Title: HSPA9, Stress-70 protein, mitochondrial in Gallus gallus

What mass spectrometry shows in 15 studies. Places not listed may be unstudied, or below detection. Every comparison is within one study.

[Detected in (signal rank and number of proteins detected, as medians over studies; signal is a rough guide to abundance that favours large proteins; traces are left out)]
  DT40 cells: no. 32 of 5100 (2 studies, 17 to 47)
  bursa of Fabricius (Gallus gallus with Reticuloendotheliosis virus): no. 44 of 5600 (1 study)
  midbrain: no. 82 of 5800 (1 study)
  skeletal muscle: no. 38 of 1000 (1 study)
  DF-1 cells: no. 79 of 2800 (1 study)
  DF-1 cells (Gallus gallus with Infectious bursal disease virus): no. 85 of 2900 (1 study)
  liver: no. 90 of 3300 (2 studies, 25 to 160)
  embryonic fibroblasts: no. 87 of 2300 (1 study)
  chondrogenic micromass culture: no. 180 of 5900 (1 study)
  brain: no. 350 of 6300 (1 study)
  breast muscle: no. 170 of 840 (2 studies, 140 to 190)
  upper beak epithelium: no. 600 of 1500 (1 study)
  egg tooth: no. 690 of 1400 (1 study)

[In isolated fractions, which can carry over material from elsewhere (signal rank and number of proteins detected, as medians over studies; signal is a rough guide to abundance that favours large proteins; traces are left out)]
  DT40 cells, chromatin: no. 230 of 4200 (1 study)
  pectoralis major muscle, sarcoplasmic reticulum: no. 270 of 1700 (1 study)

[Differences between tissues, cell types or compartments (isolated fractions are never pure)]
  Gallus gallus embryo cells | migrasomes (trypsin) vs cell body | 2x higher (n=2)